Bos taurus AKT2 (Non-specific serine/threonine protein kinase)

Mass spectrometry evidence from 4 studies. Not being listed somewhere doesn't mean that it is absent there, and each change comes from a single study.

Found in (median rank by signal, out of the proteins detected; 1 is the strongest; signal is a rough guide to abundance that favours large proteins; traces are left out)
* myoblasts: rank 1400 of 4800 (1 study)
* submandibular gland: rank 1300 of 3100 (1 study)
* granulosa cells: rank 2500 of 4100 (1 study)
* kidney: rank 3100 of 5200 (1 study)